## Vibrio cholerae VC_1673 (Transporter, AcrB/D/F family) [Q9KRG9]

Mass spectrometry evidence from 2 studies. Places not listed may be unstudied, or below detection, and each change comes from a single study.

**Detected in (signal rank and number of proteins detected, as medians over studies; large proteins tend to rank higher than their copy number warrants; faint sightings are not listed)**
• cultured cells; rank 840 of 2200 (1 study)

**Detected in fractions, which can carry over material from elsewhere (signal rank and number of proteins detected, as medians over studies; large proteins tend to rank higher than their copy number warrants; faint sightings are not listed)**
• cultured cells, membranes; rank 340 of 1700 (1 study)

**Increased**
• Vibrio cholerae cells | rpoN knockout vs wild type | 1.7-fold (n=4)
• Vibrio cholerae cells | luxO knockout vs wild type | 1.5-fold (n=4)
• Vibrio cholerae N16961 cells | hapR complemented vs parent strain | 1.4-fold (n=4)

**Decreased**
• Vibrio cholerae cells | luxO and hapR double knockout vs luxO knockout | 1.6-fold (n=4)